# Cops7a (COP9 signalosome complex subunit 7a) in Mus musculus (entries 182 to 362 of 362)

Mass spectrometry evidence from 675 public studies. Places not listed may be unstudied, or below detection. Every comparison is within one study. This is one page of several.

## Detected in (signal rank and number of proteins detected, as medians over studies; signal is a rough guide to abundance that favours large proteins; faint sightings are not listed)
Ba/F3 cells [rank 2000 of 4900 (3 studies, 1600 to 3100)]
embryonic cerebral cortex [rank 2200 of 6200 (2 studies, 2100 to 2400)]
cortical astrocytes [rank 2300 of 6500 (1 study)]
proximal colon [rank 2200 of 5900 (1 study)]
cardiac endothelial cells [rank 1300 of 2100 (1 study)]
muscle stem cells [rank 2200 of 5900 (2 studies, 2100 to 2300)]
J774A.1 cells [rank 2200 of 5900 (1 study)]
paw skin [rank 2400 of 6900 (2 studies, 1700 to 3100)]
reprogrammed hepatocytes [rank 1800 of 3800 (1 study)]
quadriceps muscle [rank 2000 of 4700 (2 studies, 1300 to 2800)]
Hoxb8-FL cells [rank 1500 of 2600 (1 study)]
aorta [rank 2000 of 4400 (3 studies, 1900 to 2000)]
reticulocytes [rank 1300 of 2000 (1 study)]
colon [rank 2000 of 4400 (8 studies, middle half 1600 to 2200)]
ileum [rank 2300 of 6100 (1 study)]
peritoneal exudate cells [rank 2100 of 4700 (1 study)]
embryo head [rank 2600 of 7400 (1 study)]
B16-F10 cells [rank 2600 of 7400 (1 study)]
Th17 cells [rank 2100 of 4600 (2 studies, 910 to 3200)]
KP-1 cells [rank 1800 of 3600 (1 study)]
lung tumor [rank 2200 of 5000 (2 studies, 1600 to 2700)]
cytotoxic T cells [rank 2500 of 6600 (5 studies, 2200 to 2800)]
gastruloids [rank 2200 of 5000 (1 study)]
alveolar type 2 cells [rank 1900 of 3700 (1 study)]
podocytes [rank 2300 of 5500 (2 studies, 1700 to 2900)]
hepatoma cells [rank 2900 of 8600 (1 study)]
skin fibroblasts [rank 2300 of 5400 (1 study)]
lung [rank 2500 of 6300 (15 studies, middle half 1900 to 2800)]
cecum [rank 2000 of 4200 (1 study)]
aortic root [rank 1600 of 2400 (1 study)]
glomerular endothelial cells [rank 2000 of 4000 (1 study)]
Hoxb8-derived macrophages [rank 2300 of 5100 (2 studies, 1900 to 2700)]
Paneth cells (Mus musculus with Salmonella enterica) [rank 2100 of 4600 (1 study)]
N9 microglia [rank 2500 of 6300 (1 study)]
naive CD4+ T cells [rank 1800 of 3100 (1 study)]
cortico-hippocampal neurons [rank 2000 of 3800 (1 study)]
saliva [rank 1700 of 2700 (1 study)]
bone marrow inflammatory monocytes [rank 2600 of 6700 (1 study)]
mast cells [rank 2600 of 6600 (1 study)]
marginal zone B cells [rank 2300 of 4900 (1 study)]
splenic marginal zone B cells [rank 2300 of 4900 (1 study)]
activated B cells [rank 2800 of 7800 (2 studies, 2200 to 3500)]
fetal liver HSPCs [rank 2000 of 3800 (1 study)]
natural killer cells [rank 2200 of 4600 (2 studies, 1200 to 3200)]
Hoxb8 progenitor cells [rank 2200 of 4800 (1 study)]
jejunum [rank 2400 of 5400 (3 studies, 1700 to 3400)]
T cells [rank 2700 of 6800 (2 studies, 2000 to 3300)]
activated CD4+ T cells [rank 2200 of 4600 (2 studies, 1700 to 2800)]
dorsal root ganglion [rank 2900 of 7900 (3 studies, 2200 to 3500)]
primary myoblasts [rank 2300 of 5000 (2 studies, 2300 to 2400)]
Paneth cells [rank 2200 of 4600 (1 study)]
MH22a cells [rank 2600 of 6300 (1 study)]
AML cells [rank 2500 of 5600 (1 study)]
intestinal organoids [rank 2300 of 4600 (3 studies, 1800 to 3000)]
spleen T cells [rank 2000 of 3300 (1 study)]
CD4+ T cells [rank 2800 of 6600 (8 studies, middle half 2000 to 3200)]
NSC-34 cells [rank 2700 of 6300 (1 study)]
spinal cord macrophages [rank 3200 of 8400 (1 study)]
intestine [rank 3100 of 7800 (2 studies, 2900 to 3300)]
cancer-associated fibroblasts [rank 2600 of 5500 (1 study)]
cortical thymic epithelial cells [rank 1900 of 2900 (1 study)]
astrocytes [rank 2900 of 6800 (2 studies, 1700 to 4100)]
circle of Willis [rank 2200 of 4000 (1 study)]
mIMCD-3 cells [rank 2500 of 5100 (2 studies, 2300 to 2600)]
submandibular gland [rank 2200 of 3900 (1 study)]
osteoclasts [rank 2100 of 3400 (1 study)]
mesangial cells [rank 2100 of 3500 (1 study)]
hepatocytes [rank 2700 of 5400 (4 studies, 910 to 4600)]
cerebrospinal fluid [rank 1900 of 2800 (1 study)]
bone marrow-derived dendritic cells [rank 2100 of 3200 (1 study)]
Y1 cells [rank 2200 of 3400 (1 study)]
cortical neurons [rank 2800 of 5500 (7 studies, 2000 to 3000)]
bone marrow pro/pre-B cells [rank 2400 of 4200 (1 study)]
inhibitory forebrain neurons [rank 2300 of 3800 (1 study)]
mixed forebrain culture [rank 2200 of 3300 (1 study)]
tendon [rank 2300 of 3600 (1 study)]
cortical GFP-negative cells [rank 2600 of 4700 (1 study)]
γδT17 cells [rank 3000 of 6100 (1 study)]
sublingual gland [rank 2400 of 3900 (1 study)]
MIN6 cells [rank 3600 of 8300 (1 study)]
bone marrow monocytes [rank 2500 of 4100 (1 study)]
MutuDC cells [rank 3200 of 6400 (1 study)]
preCFU-E bone marrow progenitors [rank 2600 of 4400 (1 study)]
sperm [rank 2700 of 4600 (2 studies, 2500 to 2800)]
gastric epithelial cells [rank 2600 of 4400 (1 study)]
activated splenocytes [rank 2900 of 5000 (1 study)]
kidney tubules [rank 3200 of 6100 (2 studies, 3000 to 3300)]
IMG microglial cells [rank 3600 of 7700 (2 studies, 3300 to 3800)]
spleen B cells [rank 3100 of 5900 (2 studies)]
B cells [rank 3400 of 6800 (2 studies, 2900 to 3900)]
kidney glomerulus [rank 3800 of 8800 (1 study)]
lung fibroblasts [rank 3500 of 7100 (1 study)]
preosteoclasts [rank 3100 of 5600 (1 study)]
small intestine epithelium [rank 2700 of 4200 (2 studies, 2300 to 3100)]
spinal cord neural stem cells [rank 3100 of 5400 (1 study)]
colon epithelial cells [rank 3500 of 6800 (3 studies, 1200 to 4000)]
induced regulatory T cells [rank 2600 of 3800 (1 study)]
alveolar macrophages [rank 2700 of 4000 (1 study)]
calvaria [rank 2900 of 4600 (1 study)]
thoracic aorta [rank 3800 of 7900 (1 study)]
liver-recruited macrophages [rank 3000 of 4600 (1 study)]
lung neutrophils [rank 2900 of 4200 (1 study)]
blood myeloid cells [rank 3600 of 6000 (1 study)]
cortical neurons (Mus musculus with West Nile virus) [rank 3400 of 4800 (1 study)]
intestinal epithelial cells [rank 4100 of 7300 (1 study)]
forearm bone [rank 3900 of 6400 (1 study)]
CGR8 cells [rank 3800 of 6000 (1 study)]
Th2 cells [rank 4200 of 7200 (2 studies, 3800 to 4600)]
femur [rank 4000 of 6200 (1 study)]
pelvis [rank 4200 of 6100 (1 study)]

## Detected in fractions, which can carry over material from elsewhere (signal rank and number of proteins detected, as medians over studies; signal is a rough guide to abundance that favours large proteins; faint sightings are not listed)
Engelbreth-Holm-Swarm sarcoma, extracellular matrix [rank 130 of 1600 (1 study)]
SCLC cells, extracellular vesicles [rank 390 of 2300 (1 study)]
hippocampus, cytosol [rank 760 of 7800 (1 study)]
cerebral cortex, cytosol [rank 820 of 8200 (1 study)]
kidney, nuclear extract [rank 930 of 7200 (1 study)]
small intestinal epithelial cells, cytosol [rank 800 of 4900 (1 study)]
embryonic stem cells, nucleus [rank 830 of 4200 (1 study)]
lung, nuclear extract [rank 1200 of 7400 (1 study)]
skeletal muscle, soluble fraction [rank 780 of 3100 (1 study)]
MH-S cells, extracellular vesicles [rank 950 of 4300 (1 study)]
cerebral cortex, synaptosomes [rank 1300 of 8100 (1 study)]
cortical cultures, culture medium (Mus musculus with Human alphaherpesvirus 1) [rank 750 of 2600 (1 study)]
liver, nuclear extract [rank 1300 of 6500 (1 study)]
stem cells, chromatin [rank 1100 of 4600 (1 study)]
C2C12 cells, cytoplasm [rank 1400 of 6900 (1 study)]
astrocytes, culture medium [rank 1000 of 3400 (1 study)]
cortical neuron neurites, neurites [rank 1200 of 4500 (1 study)]
hippocampus, synaptosomes [rank 1500 of 6600 (2 studies, 1400 to 1600)]
liver, cytoplasm [rank 1500 of 6600 (1 study)]
bone marrow, cytoplasm [rank 1600 of 7300 (1 study)]
brain endothelial cells, extracellular vesicles [rank 1400 of 4900 (1 study)]
cortical neuron soma, soma [rank 1600 of 5800 (1 study)]
brain microvessels, microvascular fragments [rank 2000 of 9100 (1 study)]
gonadal white adipocytes, culture medium [rank 2000 of 6900 (1 study)]
cerebral cortex, synaptoneurosomes [rank 2300 of 8600 (1 study)]
bone marrow, membranes [rank 2600 of 8900 (1 study)]

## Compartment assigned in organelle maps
cytosol [RAW264.7 cells]
cytoplasm [liver]

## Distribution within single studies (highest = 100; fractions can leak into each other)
1-cell embryo 100, germinal vesicle oocytes 90, 2-cell embryo 85, metaphase II oocytes 75, down to blastocyst 21
brain 100, liver 61, kidney 54
brain 100, skeletal muscle 94, gonadal adipose tissue 79, heart 73, down to small intestine 31
dorsal spinal cord 100, sciatic nerve 84, dorsal root ganglion 66, paw skin 35
fractions of neural stem cells: cytosol 100, whole 66, nucleus 46
fractions of 4T1 cells: 2800 g pellet 100, large extracellular vesicles 92, small extracellular vesicles 59, blebbisomes 45, down to motile vesicles 28

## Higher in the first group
primary B cells from mouse lymph nodes; activated vs naive: 1.6× (n=3)
B cells purified from lymph nodes of adult C57BL/6 mice; anti-IgM + anti-CD40 (40 h) vs naive: 1.7× (n=3)
cultured mouse cells with wild-type ZNG1; Beng50 vs untreated, wild-type cells: 1.7× (n=4)
naive CD4+ T cells purified from spleens of mice; 24 h activation with anti-CD3/CD28 vs resting, young mice: 2× (n=3)
oocytes isolated from mouse ovaries; postnatal day 5 vs day 2: 1.5× (n=6)
oocytes isolated from mouse ovaries; postnatal day 15 vs day 10: 1.6× (n=6)

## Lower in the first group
blastocysts from C57BL/6J female x PWK/PhJ male mice, cultured in vitro from 8-cell embryos vs full-grown oocytes of C57BL/6J female mice; blastocyst vs full-grown oocyte: 2.8× (n=2)
CD8 T cells sorted from lymph nodes of P14 TCR-transgenic mice after in vitro peptide stimulation; PD184352 (2 uM) vs no inhibitor, both GP33-stimulated for 24 h: 1.8× (n=3)
mouse embryonic fibroblasts and early iPSC colonies during reprogramming with Yamanaka factors; CYLD-deficient vs wild-type, day 3 of reprogramming: 2.4× (n=3)
mouse embryonic fibroblasts and early iPSC colonies during reprogramming with Yamanaka factors; CYLD-deficient vs wild-type, day 4 of reprogramming: 2.6× (n=3)
epididymal visceral white adipose tissue of mice; 8 weeks high-fat diet vs 8 weeks regular chow: 3.6× (n=5)
epididymal visceral white adipose tissue of mice; 4 weeks high-fat diet then 4 weeks chow vs 8 weeks regular chow: 3× (n=5)
intestinal epithelial cells isolated from the colon of mice; wild-type Citrobacter rodentium infection vs uninfected: 1.3× (n=2)
mouse embryonic fibroblast (MEF) cells; osmotic stress (sucrose 450 mosm/L, 24 h) vs control medium, both mock transfected: 1.7× (n=5)
mouse embryonic fibroblast (MEF) cells; osmotic stress (sucrose 450 mosm/L, 24 h) vs control medium, both Bpgm knockdown: 1.5× (n=5)
allograft tumors of mouse melanoma cells grown in C57BL/6 mice; Ndufs4 knockout vs non-targeting control: 1.4× (n=4)
oocyte-like cells (mini-oocytes) induced in culture from mouse embryonic stem cells vs fully grown oocytes collected from ovaries of mice; 4F mini-oocytes (day 21) vs in vivo fully grown oocytes: 2.3× (n=3)
oocyte-like cells (mini-oocytes) induced in culture from mouse embryonic stem cells vs fully grown oocytes collected from ovaries of mice; 8F mini-oocytes (day 21) vs in vivo fully grown oocytes: 1.8× (n=3)
mouse NIH-3T3 fibroblasts; valinomycin vs vehicle: 1.6× (n=3)
mouse NIH-3T3 fibroblasts; valinomycin with oleic acid vs valinomycin alone: quantified only in Valinomycin (n=3)
skin of mice; skin incision vs sham: 1.6× (n=3)

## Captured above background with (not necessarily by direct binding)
streptavidin pull-downs from L3-L5 dorsal root ganglia of adult mice fed biotin water; Advillin-Cre TurboID vs Cre-negative control, both given biotin water: 8.5× (n=8)
anti-FLAG pull-downs from Atg7 knockout mouse embryonic fibroblasts; ATG7(1) pull-down vs empty vector pull-down: 2.2× (n=3)

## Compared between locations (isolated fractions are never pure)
extracellular vesicles from mouse 4T1 breast cancer cells; MoVes vs large EVs: 3.1× lower (n=3)
Mus musculus; brain capillary fraction vs whole brain lysate: 2.4× lower (n=4)
Mus musculus; isolated brain endothelial cells vs full brain tissue: 2.9× lower (n=4)
Mus musculus; dorsal spinal cord vs dorsal root ganglia: 1.5× higher (n=6)
Mus musculus; kidney vs brain: 1.9× lower (n=2)
Mus musculus; kidney vs brain: 1.4× lower (n=2)
Mus musculus; liver vs brain: 1.6× lower (n=2)
mouse neural stem cells; nucleus vs cytosol: 2.1× lower (n=4)
Mus musculus; preCFU-E vs preMegE, both wild type: 1.6× higher (n=3)
Mus musculus T-cell blasts; TIS vs parental cell lysate: 8.6× lower (n=3)
soleus muscle of mice, dissected into parts; tendon vs muscle-tendon junction: 2.1× lower (n=4)

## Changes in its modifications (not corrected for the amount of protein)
S232 phosphorylation (Q9CZ04): 3T3-L1 adipocytes differentiated in culture from fibroblasts; insulin stimulation vs no insulin, both untreated: 1.6× lower (n=4)
S232 phosphorylation (Q9CZ04): mouse Ba/F3 pro-B cells expressing JAK2; JAK2 V617F vs wild-type JAK2, both untreated: quantified only in WT untreated (n=4)
S232 phosphorylation (Q9CZ04): mouse Ba/F3 pro-B cells expressing JAK2; EPO vs untreated, wild-type JAK2: 2.5× higher (n=4)